# PF3D7_1142300 (Uncharacterized protein), Plasmodium falciparum

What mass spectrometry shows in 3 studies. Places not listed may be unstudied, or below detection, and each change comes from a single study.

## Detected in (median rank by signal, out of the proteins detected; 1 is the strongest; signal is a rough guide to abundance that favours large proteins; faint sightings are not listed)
  gametocytes	no. 1500 of 4300 (1 study)
  cultured cells	no. 1900 of 4100 (1 study)

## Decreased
  GD1 knockout vs wild type, day 3 [Plasmodium falciparum gametocytes in cultured human red blood cells]: 1.5x (n=5)
  GD1 knockout vs wild type, day 5 [Plasmodium falciparum gametocytes in cultured human red blood cells]: 1.9x (n=5)

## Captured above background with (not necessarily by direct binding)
  rapalog-induced miniTurbo recruitment to PfVAP vs no rapalog [streptavidin pull-downs from Plasmodium falciparum 3D7 blood-stage parasites expressing 2xFKBP-PfVAP and FRB-miniTurbo]: 2.8x (n=3)
  PhIL1-BirA-GFP with biotin vs wild-type 3D7 with biotin [streptavidin pull-downs from Plasmodium falciparum PfPhIL1-BirA-GFP blood-stage parasites vs streptavidin pull-downs from Plasmodium falciparum 3D7 blood-stage parasites]: 3.7x (n=2)